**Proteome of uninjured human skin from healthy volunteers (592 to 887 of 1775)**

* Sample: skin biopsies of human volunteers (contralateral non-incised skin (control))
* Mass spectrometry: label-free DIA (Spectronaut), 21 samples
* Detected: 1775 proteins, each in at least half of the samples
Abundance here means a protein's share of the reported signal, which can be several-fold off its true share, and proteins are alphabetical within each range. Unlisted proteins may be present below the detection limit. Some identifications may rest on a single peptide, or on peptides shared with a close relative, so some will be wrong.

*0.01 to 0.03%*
A0A024R6I7; ABHD14B; ACADM; ACP1; ACSL1; AEBP1; AFM; AGA; AK1; AK2; AKR1B1; AKR1C3; ALAD; ALDH4A1; ALDH6A1; ALDH7A1; ANP32A; ANXA11; ANXA7; ANXA8; AP2B1; APEH; APEX1; APMAP; AQP1; ARF6; ARHGAP1; ARL8A; ARPC1A; ARPC3.
ARPC5; ASAH1; ASS1; ATIC; ATP2A2; ATP5F1D; ATP6V1B2; BDH2; BLVRA; BTF3L4; C1QBP; C4BPA; C5; C8G; C9; CALD1; CAND1; CAPN2; CAPZA1; CCT5; CCT7; CD55; CDC37; CDH1; CISD1; CKAP4; COL15A1; COL17A1; COL5A2; COL6A6.
COL7A1; COPZ1; CORO1A; CORO1B; CORO1C; CPNE1; CPNE3; CRIP2; CSNK1A1; CTHRC1; CTNND1; CTSB; CTSV; CTTN; CYB5A; CYC1; DARS1; DBNL; DCXR; DDAH2; DDB1; DDT; DDX1; DEK; DHX9; DYNLL1; ECHDC1; ECHS1; ECI1; ECM1.
EIF2S1; EIF3A; ELAVL1; EML2; EPB41; EPHX1; EPRS1; EPX; ERP29; ETFA; ETFB; ETHE1; EWSR1; FABP4; FBL; FBLN5; FDXR; FH; FKBP9; FTH1; FUBP1; FUS; GATD3; GET3; GFUS; GGCT; GNAI2; GOT1; GPX1; GRHPR.
GSS; H1-4; HADH; HDGF; HEBP2; HEXB; HINT1; HLA-A; HLA-DRB1; HMGA1; HNRNPF; HNRNPUL2; HSD17B4; HSPA2; IDE; IGHD; IGHV3-15; IGHV3-49; IGKV1-39/IGKV1D-39; IGKV2D-24/IGKV2-24; IGKV3D-15; IGLV1-51; IMPA1; ITGA3; ITGA6; ITGB1; ITGB4; IVL; KCTD12; KHDRBS1.
KPNB1; KRT18; LAMC1; LASP1; LRPPRC; LTA4H; LYPD3; LYPLA1; LYZ; MACROH2A2; MAP4; MAPK1; MAT2A; MGP; MTHFD1; MYOF; NAGK; NANS; NAP1L1; NARS1; NCCRP1; NCF4; NDUFA13; NDUFA9; NDUFB10; NDUFS1; NDUFS2; NDUFS8; NHERF1; NPC2.
NSFL1C; NUTF2; OGDH; OLA1; OLFML3; OTUB1; PABPN1; PAFAH1B1; PARVA; PDCD4; PDCD6IP; PDHB; PDIA4; PEPD; PGM1; PGM2; PITHD1; PLIN3; PMEL; PNP; POTEI; PPA1; PPP1CA; PRDX3; PRPF19; PSAT1; PSMA1; PSMA2; PSMA3; PSMA5.
PSMA6; PSMB1; PSMB2; PSMB3; PSMB4; PSMB5; PSMC2; PSMD1; PTGES3; PTPA; QDPR; RAB10; RAB14; RAB2A; RAB31; RAD23B; RALB; RALY; RANBP1; RARS1; RBM3; RNASE7; RNPEP; RPL21; RPL37A; RPN2; RPS21; RSU1; RTN3; S100A14.
S100A8; SAR1A; SARS1; SCEL; SEPTIN2; SEPTIN8; SEPTIN9; SERPINA12; SERPINA4; SERPINA6; SERPINB1; SERPINB8; SERPINH1; SLC12A2; SND1; SNRPD1; SNRPE; SNX1; SPTB; SQOR; SRP14; SRSF4; SSBP1; STOM; STX7; SUB1; SUCLG1; SUCLG2; SYNCRIP; TCHH.
TECR; THY1; TMED2; TMED9; TMPO; TPPP3; TPT1; TRA2B; TSN; TXNDC12; TYMP; UBE2L3; UBE2N; UGDH; UQCRC2; USP14; VARS1; VDAC3; VPS26A; VPS35; VPS4B; YBX1; YBX3; YWHAH; YWHAQ; ZNF185.